**Drosophila melanogaster RE01528p (Dmel\CG4563)**

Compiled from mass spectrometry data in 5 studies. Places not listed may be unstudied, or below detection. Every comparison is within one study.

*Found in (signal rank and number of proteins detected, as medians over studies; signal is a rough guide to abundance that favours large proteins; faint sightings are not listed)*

- larva  #420 of 5100 (2 studies, 260 to 590)
- midgut  #460 of 1900 (2 studies, 55 to 860)
- prepupa  #1000 of 6900 (1 study)

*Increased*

- heterozygous dilp1 mutation vs mtDNA mutator alone [whole third instar Drosophila melanogaster larvae]: 1.9x (n=4)
- heterozygous tim14 mutation vs mtDNA mutator alone [whole third instar Drosophila melanogaster larvae]: 2.1x (n=4)

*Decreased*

- P. entomophila infection (16 h) vs uninfected [dissected guts of adult male Drosophila melanogaster]: 3.2x (n=5)